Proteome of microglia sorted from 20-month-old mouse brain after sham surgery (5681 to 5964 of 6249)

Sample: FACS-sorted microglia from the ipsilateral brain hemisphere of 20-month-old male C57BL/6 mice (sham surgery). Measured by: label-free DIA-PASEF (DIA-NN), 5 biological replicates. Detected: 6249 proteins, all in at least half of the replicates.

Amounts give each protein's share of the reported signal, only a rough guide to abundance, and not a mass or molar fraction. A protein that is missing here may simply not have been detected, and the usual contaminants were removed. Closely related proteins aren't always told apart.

| rank | gene name | protein | abundance (ppm) | seen in |
| --- | --- | --- | --- | --- |
| 5681 | Kcnab2 | Voltage-gated potassium channel subunit beta-2 | 9.3 | 5/5 |
| 5682 | Ddx24 | ATP-dependent RNA helicase DDX24 | 9.3 | 5/5 |
| 5683 | Ddx54 | ATP-dependent RNA helicase DDX54 | 9.3 | 5/5 |
| 5684 | Foxj2 | Forkhead box protein J2 | 9.3 | 4/5 |
| 5685 | Paxip1 | PAX-interacting protein 1 | 9.3 | 4/5 |
| 5686 | N4bp2l2 | NEDD4-binding protein 2-like 2 | 9.3 | 4/5 |
| 5687 | Slc35e1 | Solute carrier family 35 member E1 | 9.3 | 5/5 |
| 5688 | Ints11 | Integrator complex subunit 11 | 9.3 | 5/5 |
| 5689 | Znf280c | Zinc finger protein 280C | 9.3 | 5/5 |
| 5690 | Lage3 | EKC/KEOPS complex subunit Lage3 | 9.2 | 5/5 |
| 5691 | Ints6 | Integrator complex subunit 6 | 9.2 | 5/5 |
| 5692 | Slc4a7 | Sodium bicarbonate cotransporter 3 | 9.2 | 5/5 |
| 5693 | Kat5 | Histone acetyltransferase KAT5 | 9.2 | 4/5 |
| 5694 | Rbm28 | RNA-binding protein 28 | 9.2 | 5/5 |
| 5695 | Cert1 | Ceramide transfer protein | 9.2 | 4/5 |
| 5696 | Keap1 | Kelch-like ECH-associated protein 1 | 9.2 | 5/5 |
| 5697 | Mlh1 | DNA mismatch repair protein Mlh1 | 9.2 | 5/5 |
| 5698 | Trappc14 | Trafficking protein particle complex subunit 14 | 9.2 | 5/5 |
| 5699 | Ice1 | Little elongation complex subunit 1 | 9.2 | 5/5 |
| 5700 | Gsdme | Gasdermin-E | 9.1 | 4/5 |
| 5701 | Gpsm1 | G-protein-signaling modulator 1 | 9.1 | 5/5 |
| 5702 | Nrxn1 | Neurexin-1 | 9.1 | 4/5 |
| 5703 | Gtpbp2 | GTP-binding protein 2 | 9.1 | 3/5 |
| 5704 | Rsl24d1 | Probable ribosome biogenesis protein RLP24 | 9.1 | 4/5 |
| 5705 | Pik3cb | Phosphatidylinositol 4,5-bisphosphate 3-kinase catalytic subunit beta isoform | 9.1 | 4/5 |
| 5706 | Nudt12 | NAD-capped RNA hydrolase NUDT12 | 9.1 | 5/5 |
| 5707 | Gemin5 | Gem-associated protein 5 | 9.1 | 5/5 |
| 5708 | Hdac4 | Histone deacetylase 4 | 9.1 | 5/5 |
| 5709 | Bod1 | Biorientation of chromosomes in cell division protein 1 | 9.1 | 4/5 |
| 5710 | Slfn5 | Schlafen family member 5 | 9.1 | 5/5 |
| 5711 | Cog1 | Conserved oligomeric Golgi complex subunit 1 | 9.1 | 5/5 |
| 5712 | Gstt1 | Glutathione S-transferase theta-1 | 9.1 | 4/5 |
| 5713 | Arhgap39 | Rho GTPase-activating protein 39 | 9.1 | 5/5 |
| 5714 | Top3b | DNA topoisomerase 3-beta-1 | 9.1 | 5/5 |
| 5715 | Tnfrsf1b | Tumor necrosis factor receptor superfamily member 1B | 9.1 | 3/5 |
| 5716 | Acad11 | Acyl-CoA dehydrogenase family member 11 | 9.1 | 5/5 |
| 5717 | Haus4 | HAUS augmin-like complex subunit 4 | 9 | 5/5 |
| 5718 | Zfp646 | Zinc finger protein 646 | 9 | 5/5 |
| 5719 | Pomgnt2 | Protein O-linked-mannose beta-1,4-N-acetylglucosaminyltransferase 2 | 9 | 5/5 |
| 5720 | Mrpl34 | Large ribosomal subunit protein bL34m | 9 | 5/5 |
| 5721 | Nt5dc2 | 5'-nucleotidase domain containing 2 | 9 | 5/5 |
| 5722 | Nop9 | Nucleolar protein 9 | 8.9 | 5/5 |
| 5723 | Lrrc8a | Volume-regulated anion channel subunit LRRC8A | 8.9 | 5/5 |
| 5724 | Sike1 | Suppressor of IKBKE 1 | 8.9 | 5/5 |
| 5725 | Mrtfb | Myocardin-related transcription factor B | 8.9 | 4/5 |
| 5726 | Nkiras2 | NF-kappa-B inhibitor-interacting Ras-like protein 2 | 8.9 | 5/5 |
| 5727 | Nptx1 | Neuronal pentraxin-1 | 8.9 | 4/5 |
| 5728 | Ate1 | Arginyl-tRNA--protein transferase 1 | 8.9 | 5/5 |
| 5729 | Trim26 | Tripartite motif-containing protein 26 | 8.9 | 4/5 |
| 5730 | Polr3g | DNA-directed RNA polymerase III subunit RPC7 | 8.9 | 5/5 |
| 5731 | Cib1 | Calcium and integrin-binding protein 1 | 8.9 | 5/5 |
| 5732 | Traf5 | TNF receptor-associated factor 5 | 8.8 | 4/5 |
| 5733 | Pak1ip1 | p21-activated protein kinase-interacting protein 1 | 8.8 | 5/5 |
| 5734 | Cdc27 | Cell division cycle protein 27 homolog | 8.8 | 4/5 |
| 5735 | Txlng | Gamma-taxilin | 8.8 | 5/5 |
| 5736 | Ldlrap1 | Low density lipoprotein receptor adapter protein 1 | 8.8 | 5/5 |
| 5737 | Prkar2b | cAMP-dependent protein kinase type II-beta regulatory subunit | 8.8 | 5/5 |
| 5738 | Marchf5 | E3 ubiquitin-protein ligase MARCHF5 | 8.8 | 4/5 |
| 5739 | Hsd17b7 | 3-keto-steroid reductase/17-beta-hydroxysteroid dehydrogenase 7 | 8.8 | 3/5 |
| 5740 | Nudt7 | Peroxisomal coenzyme A diphosphatase NUDT7 | 8.8 | 4/5 |
| 5741 | Crebrf | CREB3 regulatory factor | 8.8 | 3/5 |
| 5742 | Surf4 | Surfeit locus protein 4 | 8.8 | 3/5 |
| 5743 | Pnisr | Arginine/serine-rich protein PNISR | 8.8 | 4/5 |
| 5744 | Tmod1 | Tropomodulin-1 | 8.7 | 4/5 |
| 5745 | Crlf2 | Cytokine receptor-like factor 2 | 8.7 | 5/5 |
| 5746 | Isg20l2 | Interferon-stimulated 20 kDa exonuclease-like 2 | 8.7 | 5/5 |
| 5747 | Pank4 | 4'-phosphopantetheine phosphatase | 8.7 | 4/5 |
| 5748 | Gba2 | Non-lysosomal glucosylceramidase | 8.7 | 5/5 |
| 5749 | Zfp748 | Zinc finger protein 748 | 8.7 | 5/5 |
| 5750 | Kctd10 | BTB/POZ domain-containing adapter for CUL3-mediated RhoA degradation protein 3 | 8.7 | 3/5 |
| 5751 | Nkrf | NF-kappa-B-repressing factor | 8.7 | 4/5 |
| 5752 | Mrpl15 | Large ribosomal subunit protein uL15m | 8.7 | 4/5 |
| 5753 | Daam1 | Disheveled-associated activator of morphogenesis 1 | 8.7 | 5/5 |
| 5754 | Ddias | DNA damage-induced apoptosis suppressor protein | 8.7 | 4/5 |
| 5755 | Kdm5c | Lysine-specific demethylase 5C | 8.7 | 5/5 |
| 5756 | Fbrs | Probable fibrosin-1 | 8.7 | 4/5 |
| 5757 | Cyp4f13 | Cytochrome P450 CYP4F13 | 8.7 | 5/5 |
| 5758 | Thap12 | 52 kDa repressor of the inhibitor of the protein kinase | 8.7 | 3/5 |
| 5759 | Arhgef18 | Rho guanine nucleotide exchange factor 18 | 8.7 | 5/5 |
| 5760 | H2-Eb1 | H-2 class II histocompatibility antigen, E-S beta chain | 8.7 | 5/5 |
| 5761 | Nsun4 | 5-cytosine rRNA methyltransferase NSUN4 | 8.7 | 5/5 |
| 5762 | Zw10 | Centromere/kinetochore protein zw10 homolog | 8.7 | 5/5 |
| 5763 | Ehd2 | EH domain-containing protein 2 | 8.7 | 4/5 |
| 5764 | Zfp512b | Zinc finger protein 512B | 8.7 | 5/5 |
| 5765 | Rnf216 | E3 ubiquitin-protein ligase RNF216 | 8.6 | 5/5 |
| 5766 | Isg20 | Interferon-stimulated gene 20 kDa protein | 8.6 | 5/5 |
| 5767 | Ddhd1 | DDHD domain containing 1 | 8.6 | 4/5 |
| 5768 | Prkaca | cAMP-dependent protein kinase catalytic subunit alpha | 8.6 | 5/5 |
| 5769 | Dpp6 | A-type potassium channel modulatory protein DPP6 | 8.6 | 4/5 |
| 5770 | Zfp825 | Zinc finger protein 825 | 8.6 | 5/5 |
| 5771 | Acot1 | Acyl-coenzyme A thioesterase 1 | 8.6 | 4/5 |
| 5772 | Baz2b | Bromodomain adjacent to zinc finger domain protein 2B | 8.6 | 5/5 |
| 5773 | E2f3 | Transcription factor E2F3 | 8.6 | 4/5 |
| 5774 | Sv2b | Synaptic vesicle glycoprotein 2B | 8.6 | 5/5 |
| 5775 | Cadm2 | Cell adhesion molecule 2 | 8.6 | 3/5 |
| 5776 | Akt2 | RAC-beta serine/threonine-protein kinase | 8.6 | 4/5 |
| 5777 | Pex5l | PEX5-related protein | 8.6 | 3/5 |
| 5778 | Cdkn1c | Cyclin-dependent kinase inhibitor 1C | 8.6 | 5/5 |
| 5779 | Utp18 | U3 small nucleolar RNA-associated protein 18 homolog | 8.5 | 5/5 |
| 5780 | Dhcr7 | 7-dehydrocholesterol reductase | 8.5 | 5/5 |
| 5781 | Prdm10 | PR domain zinc finger protein 10 | 8.5 | 4/5 |
| 5782 | Elac1 | Zinc phosphodiesterase ELAC protein 1 | 8.5 | 5/5 |
| 5783 | Tyk2 | Non-receptor tyrosine-protein kinase TYK2 | 8.5 | 4/5 |
| 5784 | Agpat5 | 1-acyl-sn-glycerol-3-phosphate acyltransferase epsilon | 8.5 | 3/5 |
| 5785 | Q5EBG8 | Uncharacterized protein C1orf50 homolog | 8.5 | 5/5 |
| 5786 | Mapda | N6-Methyl-AMP deaminase | 8.5 | 5/5 |
| 5787 | Noc3l | Nucleolar complex protein 3 homolog | 8.5 | 5/5 |
| 5788 | Ctps1 | CTP synthase 1 | 8.5 | 4/5 |
| 5789 | Kctd21 | BTB/POZ domain-containing protein KCTD21 | 8.5 | 5/5 |
| 5790 | Dph1 | 2-(3-amino-3-carboxypropyl)histidine synthase subunit 1 | 8.5 | 5/5 |
| 5791 | Txnip | Thioredoxin-interacting protein | 8.5 | 3/5 |
| 5792 | Ythdc2 | 3'-5' RNA helicase YTHDC2 | 8.5 | 5/5 |
| 5793 | Elp4 | Elongator complex protein 4 | 8.5 | 5/5 |
| 5794 | Trim8 | E3 ubiquitin-protein ligase TRIM8 | 8.5 | 5/5 |
| 5795 | Enpp6 | Glycerophosphocholine cholinephosphodiesterase ENPP6 | 8.4 | 5/5 |
| 5796 | Hgsnat | Heparan-alpha-glucosaminide N-acetyltransferase | 8.4 | 4/5 |
| 5797 | Arln | Sarcoplasmic/endoplasmic reticulum calcium ATPase regulator ARLN | 8.4 | 4/5 |
| 5798 | Kct2 | Keratinocyte-associated transmembrane protein 2 | 8.4 | 4/5 |
| 5799 | Trabd | TraB domain-containing protein | 8.4 | 5/5 |
| 5800 | Cav1 | Caveolin-1 | 8.4 | 4/5 |
| 5801 | Blzf1 | Golgin-45 | 8.4 | 4/5 |
| 5802 | Ifi47 | GTP-binding protein | 8.4 | 5/5 |
| 5803 | Fbxl17 | F-box/LRR-repeat protein 17 | 8.4 | 4/5 |
| 5804 | Camkv | CaM kinase-like vesicle-associated protein | 8.4 | 5/5 |
| 5805 | Nfkbie | NF-kappa-B inhibitor epsilon | 8.4 | 5/5 |
| 5806 | Aplp2 | Amyloid beta precursor like protein 2 | 8.4 | 4/5 |
| 5807 | Tnrc6c | Trinucleotide repeat-containing gene 6C protein | 8.3 | 5/5 |
| 5808 | Ets1 | Protein C-ets-1 | 8.3 | 3/5 |
| 5809 | Paxx | Protein PAXX | 8.3 | 5/5 |
| 5810 | Kat6a | Histone acetyltransferase KAT6A | 8.3 | 4/5 |
| 5811 | Dtna | Dystrobrevin alpha | 8.3 | 3/5 |
| 5812 | Dnajc16 | DnaJ homolog subfamily C member 16 | 8.3 | 3/5 |
| 5813 | Zmym5 | Zinc finger MYM-type protein 5 | 8.3 | 4/5 |
| 5814 | Atp13a2 | Polyamine-transporting ATPase 13A2 | 8.3 | 5/5 |
| 5815 | Rrm2b | Ribonucleoside-diphosphate reductase subunit M2 B | 8.3 | 4/5 |
| 5816 | Fhl1 | Four and a half LIM domains protein 1 | 8.3 | 3/5 |
| 5817 | Map3k2 | Mitogen-activated protein kinase kinase kinase 2 | 8.3 | 3/5 |
| 5818 | Uvssa | UV-stimulated scaffold protein A | 8.3 | 5/5 |
| 5819 | Map1lc3a | Microtubule-associated protein 1 light chain 3 alpha | 8.3 | 3/5 |
| 5820 | Ehd3 | EH domain-containing protein 3 | 8.2 | 3/5 |
| 5821 | Elf4 | ETS-related transcription factor Elf-4 | 8.2 | 5/5 |
| 5822 | Phyh | Phytanoyl-CoA dioxygenase, peroxisomal | 8.2 | 5/5 |
| 5823 | Traf3 | TNF receptor-associated factor 3 | 8.2 | 4/5 |
| 5824 | Impact | Protein IMPACT | 8.2 | 5/5 |
| 5825 | Heca | Hdc homolog, cell cycle regulator | 8.2 | 5/5 |
| 5826 | Apobec2 | C->U-editing enzyme APOBEC-2 | 8.2 | 4/5 |
| 5827 | Serpinc1 | Antithrombin-III | 8.2 | 3/5 |
| 5828 | Psd4 | PH and SEC7 domain-containing protein 4 | 8.2 | 4/5 |
| 5829 | Baiap2 | BAR/IMD domain-containing adapter protein 2 | 8.2 | 5/5 |
| 5830 | Ccdc174 | Coiled-coil domain-containing protein 174 | 8.2 | 5/5 |
| 5831 | Tbc1d24 | TBC1 domain family member 24 | 8.1 | 5/5 |
| 5832 | Cog8 | Conserved oligomeric Golgi complex subunit 8 | 8.1 | 4/5 |
| 5833 | Patl1 | Protein PAT1 homolog 1 | 8.1 | 5/5 |
| 5834 | Znf281 | Zinc finger protein 281 | 8.1 | 5/5 |
| 5835 | Recql | ATP-dependent DNA helicase Q1 | 8.1 | 4/5 |
| 5836 | Kti12 | Protein KTI12 homolog | 8.1 | 3/5 |
| 5837 | Shtn1 | Shootin-1 | 8.1 | 5/5 |
| 5838 | Chchd1 | Small ribosomal subunit protein mS37 | 8.1 | 5/5 |
| 5839 | Wwp2 | NEDD4-like E3 ubiquitin-protein ligase WWP2 | 8.1 | 4/5 |
| 5840 | C4b | Complement C4-B | 8.1 | 4/5 |
| 5841 | Fam234a | Protein FAM234A | 8.1 | 5/5 |
| 5842 | Ankrd54 | Ankyrin repeat domain-containing protein 54 | 8.1 | 4/5 |
| 5843 | Wwc2 | Protein WWC2 | 8.1 | 5/5 |
| 5844 | Dcp1b | mRNA-decapping enzyme 1B | 8.1 | 5/5 |
| 5845 | Znf24 | Zinc finger protein 24 | 8.1 | 5/5 |
| 5846 | Ccdc74a | Coiled-coil domain containing 74A | 8.1 | 3/5 |
| 5847 | Znf865 | Zinc finger protein 865 | 8.1 | 5/5 |
| 5848 | Usp16 | Ubiquitin carboxyl-terminal hydrolase 16 | 8.1 | 4/5 |
| 5849 | Mettl1 | tRNA (guanine-N(7)-)-methyltransferase | 8 | 4/5 |
| 5850 | Tpm1 | Tropomyosin alpha-1 chain | 8 | 3/5 |
| 5851 | Xxylt1 | Xyloside xylosyltransferase 1 | 8 | 5/5 |
| 5852 | Fbxl8 | F-box/LRR-repeat protein 8 | 8 | 4/5 |
| 5853 | Minpp1 | Multiple inositol polyphosphate phosphatase 1 | 8 | 4/5 |
| 5854 | Kcnj10 | ATP-sensitive inward rectifier potassium channel 10 | 8 | 3/5 |
| 5855 | Map4k5 | Mitogen-activated protein kinase kinase kinase kinase 5 | 8 | 5/5 |
| 5856 | Hdac6 | Protein deacetylase HDAC6 | 8 | 4/5 |
| 5857 | Irgq | Immunity-related GTPase family Q protein | 8 | 4/5 |
| 5858 | Znf276 | Zinc finger protein 276 | 8 | 5/5 |
| 5859 | Helb | DNA helicase B | 8 | 5/5 |
| 5860 | Gnl3l | Guanine nucleotide-binding protein-like 3-like protein | 8 | 5/5 |
| 5861 | Ercc3 | General transcription and DNA repair factor IIH helicase/translocase subunit XPB | 8 | 4/5 |
| 5862 | Igf2r | Cation-independent mannose-6-phosphate receptor | 8 | 5/5 |
| 5863 | Ppl | Periplakin | 8 | 3/5 |
| 5864 | Coq8b | Atypical kinase COQ8B, mitochondrial | 8 | 4/5 |
| 5865 | Rnf167 | E3 ubiquitin-protein ligase RNF167 | 8 | 5/5 |
| 5866 | Gpx7 | Glutathione peroxidase 7 | 7.9 | 4/5 |
| 5867 | Pibf1 | Progesterone immunomodulatory binding factor 1 | 7.9 | 5/5 |
| 5868 | Gkap1 | G kinase-anchoring protein 1 | 7.9 | 4/5 |
| 5869 | Rfesd | Rieske domain-containing protein | 7.9 | 5/5 |
| 5870 | Sharpin | Sharpin | 7.9 | 4/5 |
| 5871 | Fgr | Tyrosine-protein kinase Fgr | 7.9 | 3/5 |
| 5872 | Ksr1 | Kinase suppressor of Ras 1 | 7.9 | 4/5 |
| 5873 | Tango2 | Transport and Golgi organization 2 homolog | 7.9 | 4/5 |
| 5874 | Zfp292 | Zinc finger protein 292 | 7.9 | 4/5 |
| 5875 | Atp2a3 | Sarcoplasmic/endoplasmic reticulum calcium ATPase 3 | 7.9 | 5/5 |
| 5876 | Kiaa0513 | Uncharacterized protein KIAA0513 | 7.9 | 3/5 |
| 5877 | Patz1 | POZ (BTB) and AT hook-containing zinc finger 1 | 7.9 | 5/5 |
| 5878 | Usp11 | Ubiquitin carboxyl-terminal hydrolase 11 | 7.9 | 3/5 |
| 5879 | Wdr73 | Integrator complex assembly factor WDR73 | 7.9 | 5/5 |
| 5880 | Dhrs3 | Short-chain dehydrogenase/reductase 3 | 7.9 | 4/5 |
| 5881 | Cpne2 | Copine-2 | 7.9 | 5/5 |
| 5882 | Tmem131 | Transmembrane protein 131 | 7.8 | 3/5 |
| 5883 | Carnmt1 | Carnosine N-methyltransferase | 7.8 | 4/5 |
| 5884 | Tsc22d2 | TSC22 domain family protein 2 | 7.8 | 4/5 |
| 5885 | Gpr137b | Integral membrane protein GPR137B | 7.8 | 4/5 |
| 5886 | Brix1 | Ribosome biogenesis protein BRX1 homolog | 7.8 | 5/5 |
| 5887 | Erc1 | ELKS/Rab6-interacting/CAST family member 1 | 7.8 | 4/5 |
| 5888 | Arfip2 | Arfaptin-2 | 7.8 | 4/5 |
| 5889 | Pik3ca | Phosphatidylinositol 4,5-bisphosphate 3-kinase catalytic subunit alpha isoform | 7.8 | 5/5 |
| 5890 | Chst1 | Carbohydrate sulfotransferase 1 | 7.8 | 3/5 |
| 5891 | Kbtbd11 | Kelch repeat and BTB domain-containing protein 11 | 7.8 | 4/5 |
| 5892 | Cep41 | Centrosomal protein of 41 kDa | 7.8 | 5/5 |
| 5893 | Cep162 | Centrosomal protein of 162 kDa | 7.8 | 5/5 |
| 5894 | Tbc1d10b | TBC1 domain family member 10B | 7.8 | 4/5 |
| 5895 | Vamp1 | Vesicle-associated membrane protein 1 | 7.8 | 3/5 |
| 5896 | Rars2 | Probable arginine--tRNA ligase, mitochondrial | 7.7 | 5/5 |
| 5897 | Col4a2 | Collagen alpha-2(IV) chain | 7.7 | 5/5 |
| 5898 | Rin2 | Ras and Rab interactor 2 | 7.7 | 5/5 |
| 5899 | Rasgrp3 | RAS, guanyl releasing protein 3 | 7.7 | 4/5 |
| 5900 | Cep95 | Centrosomal protein of 95 kDa | 7.7 | 5/5 |
| 5901 | Nudt4 | Diphosphoinositol polyphosphate phosphohydrolase 2 | 7.7 | 3/5 |
| 5902 | F3 | Tissue factor | 7.7 | 3/5 |
| 5903 | Micu2 | Calcium uptake protein 2, mitochondrial | 7.7 | 3/5 |
| 5904 | Optn | Optineurin | 7.7 | 4/5 |
| 5905 | Ddx51 | ATP-dependent RNA helicase DDX51 | 7.7 | 3/5 |
| 5906 | Slc9a6 | Sodium/hydrogen exchanger 6 | 7.7 | 4/5 |
| 5907 | Hcfc2 | Host cell factor 2 | 7.6 | 4/5 |
| 5908 | Cdk17 | Cyclin-dependent kinase 17 | 7.6 | 3/5 |
| 5909 | Scoc | Short coiled-coil protein | 7.6 | 5/5 |
| 5910 | Pid1 | PTB-containing, cubilin and LRP1-interacting protein | 7.6 | 5/5 |
| 5911 | Map4k2 | Mitogen-activated protein kinase kinase kinase kinase 2 | 7.6 | 4/5 |
| 5912 | Dusp23 | Dual specificity protein phosphatase 23 | 7.6 | 5/5 |
| 5913 | Des | Desmin | 7.6 | 3/5 |
| 5914 | Phka1 | Phosphorylase b kinase regulatory subunit alpha, skeletal muscle isoform | 7.5 | 5/5 |
| 5915 | Adarb1 | Double-stranded RNA-specific editase 1 | 7.5 | 5/5 |
| 5916 | 2310022A10Rik | Uncharacterized protein C19orf47 homolog | 7.5 | 4/5 |
| 5917 | Aasdhppt | L-aminoadipate-semialdehyde dehydrogenase-phosphopantetheinyl transferase | 7.5 | 4/5 |
| 5918 | Znf654 | Zinc finger protein 654 | 7.5 | 5/5 |
| 5919 | Zng1 | Zinc-regulated GTPase metalloprotein activator 1 | 7.5 | 3/5 |
| 5920 | Mink1 | Misshapen-like kinase 1 | 7.5 | 4/5 |
| 5921 | Sipa1l1 | Signal-induced proliferation-associated 1-like protein 1 | 7.4 | 5/5 |
| 5922 | Ss18l1 | Calcium-responsive transactivator | 7.4 | 4/5 |
| 5923 | Sh3bgrl2 | SH3 domain-binding glutamic acid-rich-like protein 2 | 7.4 | 4/5 |
| 5924 | Depdc5 | GATOR1 complex protein DEPDC5 | 7.4 | 4/5 |
| 5925 | Akr1c13 | Aldo-keto reductase family 1 member C13 | 7.4 | 4/5 |
| 5926 | Vps13d | Vacuolar protein sorting 13D | 7.4 | 5/5 |
| 5927 | Tfpt | TCF3 fusion partner homolog | 7.4 | 5/5 |
| 5928 | Atp2b2 | Plasma membrane calcium-transporting ATPase 2 | 7.4 | 5/5 |
| 5929 | Kif21b | Kinesin-like protein KIF21B | 7.4 | 5/5 |
| 5930 | Ccdc137 | Coiled-coil domain-containing protein 137 | 7.4 | 5/5 |
| 5931 | Klhdc4 | Kelch domain-containing protein 4 | 7.3 | 4/5 |
| 5932 | Fars2 | Phenylalanine--tRNA ligase, mitochondrial | 7.3 | 4/5 |
| 5933 | Syne1 | Nesprin-1 | 7.3 | 3/5 |
| 5934 | Ralgapa1 | Ral GTPase-activating protein subunit alpha-1 | 7.3 | 5/5 |
| 5935 | Anln | Anillin | 7.3 | 3/5 |
| 5936 | Abca2 | ATP-binding cassette sub-family A member 2 | 7.3 | 5/5 |
| 5937 | Abcc4 | ATP-binding cassette sub-family C member 4 | 7.3 | 4/5 |
| 5938 | Ppm1d | Protein phosphatase 1D | 7.3 | 5/5 |
| 5939 | Erich1 | Glutamate rich 1 | 7.3 | 5/5 |
| 5940 | Dcun1d4 | DCN1-like protein 4 | 7.3 | 4/5 |
| 5941 | Eppk1 | Epiplakin | 7.3 | 3/5 |
| 5942 | H2ac20/Hist2h2aa1 | Histone H2A type 2-C | 7.3 | 4/5 |
| 5943 | Acsl3 | Fatty acid CoA ligase Acsl3 | 7.3 | 3/5 |
| 5944 | Acot11 | Acyl-coenzyme A thioesterase 11 | 7.2 | 3/5 |
| 5945 | Agfg2 | Arf-GAP domain and FG repeat-containing protein 2 | 7.2 | 5/5 |
| 5946 | Zfp644 | Zinc finger protein 644 | 7.2 | 4/5 |
| 5947 | Epha2 | Ephrin type-A receptor 2 | 7.2 | 5/5 |
| 5948 | Shc1 | SHC-transforming protein 1 | 7.2 | 4/5 |
| 5949 | Nsa2 | Ribosome biogenesis protein NSA2 homolog | 7.1 | 4/5 |
| 5950 | Amt | Aminomethyltransferase, mitochondrial | 7.1 | 3/5 |
| 5951 | Smc2 | Structural maintenance of chromosomes protein 2 | 7.1 | 5/5 |
| 5952 | Slamf6 | SLAM family member 6 | 7.1 | 4/5 |
| 5953 | Cyp4v2 | Cytochrome P450 4V2 | 7.1 | 4/5 |
| 5954 | Gnl1 | Guanine nucleotide-binding protein-like 1 | 7.1 | 5/5 |
| 5955 | Epb41l1 | Band 4.1-like protein 1 | 7.1 | 4/5 |
| 5956 | Nlrp3 | NACHT, LRR and PYD domains-containing protein 3 | 7.1 | 4/5 |
| 5957 | Ccdc85c | Coiled-coil domain-containing protein 85C | 7.1 | 4/5 |
| 5958 | Ell | RNA polymerase II elongation factor ELL | 7 | 4/5 |
| 5959 | Ddc | Aromatic-L-amino-acid decarboxylase | 7 | 3/5 |
| 5960 | Gpt2 | Alanine aminotransferase 2 | 7 | 4/5 |
| 5961 | Cavin2 | Caveolae-associated protein 2 | 7 | 4/5 |
| 5962 | Arhgap31 | Rho GTPase-activating protein 31 | 7 | 5/5 |
| 5963 | Clcn3 | H(+)/Cl(-) exchange transporter 3 | 7 | 3/5 |
| 5964 | Ptdss1 | Phosphatidylserine synthase 1 | 7 | 5/5 |